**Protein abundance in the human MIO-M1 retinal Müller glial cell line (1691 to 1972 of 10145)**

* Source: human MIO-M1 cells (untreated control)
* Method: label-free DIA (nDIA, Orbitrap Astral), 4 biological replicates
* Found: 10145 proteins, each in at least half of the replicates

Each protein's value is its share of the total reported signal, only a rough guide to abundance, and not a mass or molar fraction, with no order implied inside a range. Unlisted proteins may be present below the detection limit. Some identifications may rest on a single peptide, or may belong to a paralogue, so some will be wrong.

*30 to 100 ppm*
symbol	accession	description
ABCD3	P28288	ATP-binding cassette sub-family D member 3
ABCF3	Q9NUQ8	ATP-binding cassette sub-family F member 3
ABHD12	Q8N2K0	Lysophosphatidylserine lipase ABHD12
ABHD14B	Q96IU4	Putative protein-lysine deacylase ABHD14B
ACACA	Q13085	Acetyl-CoA carboxylase 1
ACAD9	Q9H845	Complex I assembly factor ACAD9, mitochondrial
ACO1	P21399	Cytoplasmic aconitate hydratase
ACOT9	Q9Y305	Acyl-coenzyme A thioesterase 9, mitochondrial
ADAR	P55265	Double-stranded RNA-specific adenosine deaminase
ADPRS	Q9NX46	ADP-ribosylhydrolase ARH3
AFG3L2	Q9Y4W6	Mitochondrial inner membrane m-AAA protease component AFG3L2
AP2A2	O94973	AP-2 complex subunit alpha-2
AP3B2	Q13367	AP-3 complex subunit beta-2
ARFIP1	P53367	Arfaptin-1
ARL2BP	Q9Y2Y0	ADP-ribosylation factor-like protein 2-binding protein
ASL	P04424	Argininosuccinate lyase
ATAD3B	Q5T9A4	ATPase family AAA domain-containing protein 3B
ATG3	Q9NT62	Ubiquitin-like-conjugating enzyme ATG3
ATP2B1	P20020	Plasma membrane calcium-transporting ATPase 1
ATP2B3	Q16720	Plasma membrane calcium-transporting ATPase 3
ATP5F1E/ATP5F1EP2	P56381	ATP synthase F(1) complex subunit epsilon, mitochondrial
ATP6AP2	O75787	Renin receptor
ATP6V0A1	Q93050	V-type proton ATPase 116 kDa subunit a 1
ATP6V1C1	P21283	V-type proton ATPase subunit C 1
ATP6V1F	Q16864	V-type proton ATPase subunit F
ATP6V1H	Q9UI12	V-type proton ATPase subunit H
ATXN10	Q9UBB4	Ataxin-10
BAX	Q07812	Apoptosis regulator BAX
BPNT2	Q9NX62	Golgi-resident adenosine 3',5'-bisphosphate 3'-phosphatase
BTF3L4	Q96K17	Transcription factor BTF3 homolog 4
C1orf198	Q9H425	Uncharacterized protein C1orf198
CASP3	P42574	Caspase-3
CDC5L	Q99459	Cell division cycle 5-like protein
CDC73	Q6P1J9	Parafibromin
CDIPT	O14735	CDP-diacylglycerol--inositol 3-phosphatidyltransferase
CEPT1	Q9Y6K0	Choline/ethanolaminephosphotransferase 1
CERS2	Q96G23	Ceramide synthase 2
CHORDC1	Q9UHD1	Cysteine and histidine-rich domain-containing protein 1
CLIC5	Q9NZA1	Chloride intracellular channel protein 5
CLTB	P09497	Clathrin light chain B
CNIH4	Q9P003	Protein cornichon homolog 4
COPS3	Q9UNS2	COP9 signalosome complex subunit 3
COPS5	Q92905	COP9 signalosome complex subunit 5
COPS7A	Q9UBW8	COP9 signalosome complex subunit 7a
COX6B1	P14854	Cytochrome c oxidase subunit 6B1
CPSF3	Q9UKF6	Cleavage and polyadenylation specificity factor subunit 3
CSNK2A2	P19784	Casein kinase II subunit alpha'
CSTF2	P33240	Cleavage stimulation factor subunit 2
CTBP1	Q13363	C-terminal-binding protein 1
CTPS2	Q9NRF8	CTP synthase 2
CUL4A	Q13619	Cullin-4A
DAG1	Q14118	Dystroglycan 1
DAP3	P51398	Small ribosomal subunit protein mS29
DCTN3	O75935	Dynactin subunit 3
DCTPP1	Q9H773	dCTP pyrophosphatase 1
DDX46	Q7L014	Probable ATP-dependent RNA helicase DDX46
DFFA	O00273	DNA fragmentation factor subunit alpha
DHFR	P00374	Dihydrofolate reductase
DHRS7	Q9Y394	Dehydrogenase/reductase SDR family member 7
DNAAF5	Q86Y56	Dynein axonemal assembly factor 5
DNMT1	P26358	DNA (cytosine-5)-methyltransferase 1
DPP9	Q86TI2	Dipeptidyl peptidase 9
DTD1	Q8TEA8	D-aminoacyl-tRNA deacylase 1
EBP	Q15125	3-beta-hydroxysteroid-Delta(8),Delta(7)-isomerase
ECHDC1	Q9NTX5	Ethylmalonyl-CoA decarboxylase
ECPAS	Q5VYK3	Proteasome adapter and scaffold protein ECM29
EHD2	Q9NZN4	EH domain-containing protein 2
EIF2A	Q9BY44	Eukaryotic translation initiation factor 2A
EIF2B1	Q14232	Translation initiation factor eIF2B subunit alpha
EIF4EBP1	Q13541	Eukaryotic translation initiation factor 4E-binding protein 1
ENO2	P09104	Gamma-enolase
EXOC4	Q96A65	Exocyst complex component 4
EXOSC7	Q15024	Exosome complex component RRP42
EXOSC8	Q96B26	Exosome complex component RRP43
FABP3	P05413	Fatty acid-binding protein, heart
FAHD2A	Q96GK7	Oxaloacetate tautomerase FAHD2A, mitochondrial
FAM50A	Q14320	Protein FAM50A
FAM98A	Q8NCA5	Protein FAM98A
FHOD1	Q9Y613	FH1/FH2 domain-containing protein 1
FKBP8	Q14318	Peptidyl-prolyl cis-trans isomerase FKBP8
FLOT1	O75955	Flotillin-1
FNTA	P49354	Protein farnesyltransferase/geranylgeranyltransferase type-1 subunit alpha
FSTL1	Q12841	Follistatin-related protein 1
FTSJ3	Q8IY81	pre-rRNA 2'-O-ribose RNA methyltransferase FTSJ3
GADD45GIP1	Q8TAE8	Large ribosomal subunit protein mL64
GBA1	P04062	Lysosomal acid glucosylceramidase
GBF1	Q92538	Golgi-specific brefeldin A-resistance guanine nucleotide exchange factor 1
GCA	P28676	Grancalcin
GHITM	Q9H3K2	Growth hormone-inducible transmembrane protein
GIGYF2	Q6Y7W6	GRB10-interacting GYF protein 2
GLYR1	Q49A26	Cytokine-like nuclear factor N-PAC
GPC1	P35052	Glypican-1
GSTM3	P21266	Glutathione S-transferase Mu 3
GTF2F2	P13984	General transcription factor IIF subunit 2
HAGH	Q16775	Hydroxyacylglutathione hydrolase, mitochondrial
HEBP2	Q9Y5Z4	Heme-binding protein 2
HEXA	P06865	Beta-hexosaminidase subunit alpha
HGH1	Q9BTY7	Protein HGH1 homolog
HGS	O14964	Hepatocyte growth factor-regulated tyrosine kinase substrate
HLA-B	P01889	HLA class I histocompatibility antigen, B alpha chain
HMGCL	P35914	Hydroxymethylglutaryl-CoA lyase, mitochondrial
HMGN1	P05114	Non-histone chromosomal protein HMG-14
HSDL2	Q6YN16	Hydroxysteroid dehydrogenase-like protein 2
HSPA13	P48723	Heat shock 70 kDa protein 13
HSPA4L	O95757	Heat shock 70 kDa protein 4L
HSPBP1	Q9NZL4	Hsp70-binding protein 1
IK	Q13123	Protein Red
IRGQ	Q8WZA9	Immunity-related GTPase family Q protein
ISG15	P05161	Ubiquitin-like protein ISG15
ITGA6	P23229	Integrin alpha-6
IVD	P26440	Isovaleryl-CoA dehydrogenase, mitochondrial
KDELR1	P24390	ER lumen protein-retaining receptor 1
KPNA4	O00629	Importin subunit alpha-3
LAMTOR3	Q9UHA4	Ragulator complex protein LAMTOR3
LETM1	O95202	Mitochondrial proton/calcium exchanger protein
LGALS3BP	Q08380	Galectin-3-binding protein
LIMS1	P48059	LIM and senescent cell antigen-like-containing domain protein 1
LMCD1	Q9NZU5	LIM and cysteine-rich domains protein 1
LMO7	Q8WWI1	LIM domain only protein 7
LNPEP	Q9UIQ6	Leucyl-cystinyl aminopeptidase
LNPK	Q9C0E8	Endoplasmic reticulum junction formation protein lunapark
LPP	Q93052	Lipoma-preferred partner
LSM1	O15116	U6 snRNA-associated Sm-like protein LSm1
LSM4	Q9Y4Z0	U6 snRNA-associated Sm-like protein LSm4
LSM5	Q9Y4Y9	U6 snRNA-associated Sm-like protein LSm5
LSM6	P62312	U6 snRNA-associated Sm-like protein LSm6
LSM8	O95777	U6 snRNA-associated Sm-like protein LSm8
MAD2L1	Q13257	Mitotic spindle assembly checkpoint protein MAD2A
MAGT1	Q9H0U3	Dolichyl-diphosphooligosaccharide--protein glycosyltransferase subunit MAGT1
MAP2K2	P36507	Dual specificity mitogen-activated protein kinase kinase 2
MAPK14	Q16539	Mitogen-activated protein kinase 14
MAVS	Q7Z434	Mitochondrial antiviral-signaling protein
MCAM	P43121	Cell surface glycoprotein MUC18
MESD	Q14696	LRP chaperone MESD
MMAB	Q96EY8	Corrinoid adenosyltransferase MMAB
MPST	P25325	3-mercaptopyruvate sulfurtransferase
MRPL11	Q9Y3B7	Large ribosomal subunit protein uL11m
MRPL19	P49406	Large ribosomal subunit protein bL19m
MRPL46	Q9H2W6	Large ribosomal subunit protein mL46
MRPS16	Q9Y3D3	Small ribosomal subunit protein bS16m
MRPS34	P82930	Small ribosomal subunit protein mS34
MRPS7	Q9Y2R9	Small ribosomal subunit protein uS7m
MRRF	Q96E11	Ribosome-recycling factor, mitochondrial
MSH2	P43246	DNA mismatch repair protein Msh2
MTREX	P42285	Exosome RNA helicase MTR4
MYCBP	Q99417	c-Myc-binding protein
MYEF2	Q9P2K5	Myelin expression factor 2
NCDN	Q9UBB6	Neurochondrin
NCLN	Q969V3	BOS complex subunit NCLN
NDUFA10	O95299	NADH dehydrogenase [ubiquinone] 1 alpha subcomplex subunit 10, mitochondrial
NDUFA11	Q86Y39	NADH dehydrogenase [ubiquinone] 1 alpha subcomplex subunit 11
NDUFA2	O43678	NADH dehydrogenase [ubiquinone] 1 alpha subcomplex subunit 2
NDUFA8	P51970	NADH dehydrogenase [ubiquinone] 1 alpha subcomplex subunit 8
NDUFA9	Q16795	NADH dehydrogenase [ubiquinone] 1 alpha subcomplex subunit 9, mitochondrial
NDUFS2	O75306	NADH dehydrogenase [ubiquinone] iron-sulfur protein 2, mitochondrial
NDUFS5	O43920	NADH dehydrogenase [ubiquinone] iron-sulfur protein 5
NDUFS8	O00217	NADH dehydrogenase [ubiquinone] iron-sulfur protein 8, mitochondrial
NEK9	Q8TD19	Serine/threonine-protein kinase Nek9
NENF	Q9UMX5	Neudesin
NFYB	P25208	Nuclear transcription factor Y subunit beta
NHP2	Q9NX24	H/ACA ribonucleoprotein complex subunit 2
NIBAN1	Q9BZQ8	Protein Niban 1
NOC2L	Q9Y3T9	Nucleolar complex protein 2 homolog
NPC2	P61916	NPC intracellular cholesterol transporter 2
NRBP1	Q9UHY1	Nuclear receptor-binding protein
NSUN2	Q08J23	RNA cytosine C(5)-methyltransferase NSUN2
NT5DC2	Q9H857	5'-nucleotidase domain-containing protein 2
NUCB1	Q02818	Nucleobindin-1
NUCB2	P80303	Nucleobindin-2
NUDT1	P36639	Oxidized purine nucleoside triphosphate hydrolase
NUP133	Q8WUM0	Nuclear pore complex protein Nup133
NUP153	P49790	Nuclear pore complex protein Nup153
NUP155	O75694	Nuclear pore complex protein Nup155
NUP85	Q9BW27	Nuclear pore complex protein Nup85
OPA1	O60313	Dynamin-like GTPase OPA1, mitochondrial
OXA1L	Q15070	Mitochondrial inner membrane protein OXA1L
OXCT1	P55809	Succinyl-CoA:3-ketoacid coenzyme A transferase 1, mitochondrial
PACSIN2	Q9UNF0	Protein kinase C and casein kinase substrate in neurons protein 2
PBXIP1	Q96AQ6	Pre-B-cell leukemia transcription factor-interacting protein 1
PDCL3	Q9H2J4	Phosducin-like protein 3
PDIA5	Q14554	Protein disulfide-isomerase A5
PEF1	Q9UBV8	Peflin
PES1	O00541	Pescadillo homolog
PGM2	Q96G03	Phosphopentomutase
PGP	A6NDG6	Glycerol-3-phosphate phosphatase
PML	P29590	Protein PML
PMPCA	Q10713	Mitochondrial-processing peptidase subunit alpha
PNP	P00491	Purine nucleoside phosphorylase
POFUT1	Q9H488	GDP-fucose protein O-fucosyltransferase 1
PPIC	P45877	Peptidyl-prolyl cis-trans isomerase C
PPID	Q08752	Peptidyl-prolyl cis-trans isomerase D
PPP1R18	Q6NYC8	Phostensin
PPP2R5C	Q13362	Serine/threonine-protein phosphatase 2A 56 kDa regulatory subunit gamma isoform
PPP3CB	P16298	Serine/threonine-protein phosphatase 2B catalytic subunit beta isoform
PPP3R1	P63098	Calcineurin subunit B type 1
PPP4C	P60510	Serine/threonine-protein phosphatase 4 catalytic subunit
PPT1	P50897	Palmitoyl-protein thioesterase 1
PRKAA1	Q13131	5'-AMP-activated protein kinase catalytic subunit alpha-1
PRKAG1	P54619	5'-AMP-activated protein kinase subunit gamma-1
PRPF4	O43172	U4/U6 small nuclear ribonucleoprotein Prp4
PRPSAP1	Q14558	Phosphoribosyl pyrophosphate synthase-associated protein 1
PRRX2	Q99811	Paired mesoderm homeobox protein 2
PSMG2	Q969U7	Proteasome assembly chaperone 2
PTPN11	Q06124	Tyrosine-protein phosphatase non-receptor type 11
PURA	Q00577	Transcriptional activator protein Pur-alpha
PYGL	P06737	Glycogen phosphorylase, liver form
RAB13	P51153	Ras-related protein Rab-13
RAB23	Q9ULC3	Ras-related protein Rab-23
RAB3D	O95716	Ras-related protein Rab-3D
RAB5B	P61020	Ras-related protein Rab-5B
RAB8A	P61006	Ras-related protein Rab-8A
RABL6	Q3YEC7	Rab-like protein 6
RAD50	Q92878	DNA repair protein RAD50
RAVER1	Q8IY67	Ribonucleoprotein PTB-binding 1
RBM42	Q9BTD8	RNA-binding protein 42
RDH11	Q8TC12	Retinol dehydrogenase 11
RHOC	P08134	Rho-related GTP-binding protein RhoC
RHOG	P84095	Rho-related GTP-binding protein RhoG
RMDN1	Q96DB5	Regulator of microtubule dynamics protein 1
RNMT	O43148	mRNA cap guanine-N(7) methyltransferase
RRAS	P10301	Ras-related protein R-Ras
RRP12	Q5JTH9	RRP12-like protein
RRP9	O43818	U3 small nucleolar RNA-interacting protein 2
RWDD1	Q9H446	RWD domain-containing protein 1
S100A4	P26447	Protein S100-A4
SAE1	Q9UBE0	SUMO-activating enzyme subunit 1
SCFD1	Q8WVM8	Sec1 family domain-containing protein 1
SDC1	P18827	Syndecan-1
SDF4	Q9BRK5	45 kDa calcium-binding protein
SEC23IP	Q9Y6Y8	SEC23-interacting protein
SEC63	Q9UGP8	Translocation protein SEC63 homolog
SEPHS1	P49903	Selenide, water dikinase 1
SF3A2	Q15428	Splicing factor 3A subunit 2
SF3B6	Q9Y3B4	Splicing factor 3B subunit 6
SLC18A2	Q05940	Synaptic vesicular amine transporter
SLC25A22	Q9H936	Mitochondrial glutamate carrier 1
SLC35B2	Q8TB61	Adenosine 3'-phospho 5'-phosphosulfate transporter 1
SMC1A	Q14683	Structural maintenance of chromosomes protein 1A
SMC3	Q9UQE7	Structural maintenance of chromosomes protein 3
SMS	P52788	Spermine synthase
SNRPB2	P08579	U2 small nuclear ribonucleoprotein B''
SNX17	Q15036	Sorting nexin-17
SNX6	Q9UNH7	Sorting nexin-6
SON	P18583	Protein SON
SPAG9	O60271	C-Jun-amino-terminal kinase-interacting protein 4
SRPRA	P08240	Signal recognition particle receptor subunit alpha
STING1	Q86WV6	Stimulator of interferon genes protein
STXBP3	O00186	Syntaxin-binding protein 3
SYAP1	Q96A49	Synapse-associated protein 1
SYNGR2	O43760	Synaptogyrin-2
TBL2	Q9Y4P3	Transducin beta-like protein 2
TFAM	Q00059	Transcription factor A, mitochondrial
THOC2	Q8NI27	THO complex subunit 2
THOP1	P52888	Thimet oligopeptidase
TIPRL	O75663	TIP41-like protein
TKTL2	Q9H0I9	Transketolase-like protein 2
TMEM50A	O95807	Transmembrane protein 50A
TP53BP1	Q12888	TP53-binding protein 1
TPP2	P29144	Tripeptidyl-peptidase 2
TRA2A	Q13595	Transformer-2 protein homolog alpha
TRIP10	Q15642	Cdc42-interacting protein 4
TSFM	P43897	Elongation factor Ts, mitochondrial
TSR1	Q2NL82	Pre-rRNA-processing protein TSR1 homolog
TYMS	P04818	Thymidylate synthase
UBE2C	O00762	Ubiquitin-conjugating enzyme E2 C
UBE2H	P62256	Ubiquitin-conjugating enzyme E2 H
UBE3C	Q15386	Ubiquitin-protein ligase E3C
UBTF	P17480	Nucleolar transcription factor 1
UBXN1	Q04323	UBX domain-containing protein 1
UFC1	Q9Y3C8	Ubiquitin-fold modifier-conjugating enzyme 1
UNC45A	Q9H3U1	Protein unc-45 homolog A
UQCRQ	O14949	Cytochrome b-c1 complex subunit 8
USP39	Q53GS9	Ubiquitin carboxyl-terminal hydrolase 39
USP7	Q93009	Ubiquitin carboxyl-terminal hydrolase 7
USP9X	Q93008	Ubiquitin carboxyl-terminal hydrolase 9X
UTRN	P46939	Utrophin
VKORC1L1	Q8N0U8	Vitamin K epoxide reductase complex subunit 1-like protein 1
WBP11	Q9Y2W2	WW domain-binding protein 11
WBP2	Q969T9	WW domain-binding protein 2
WDR26	Q9H7D7	WD repeat-containing protein 26
ZMPSTE24	O75844	CAAX prenyl protease 1 homolog
ZW10	O43264	Centromere/kinetochore protein zw10 homolog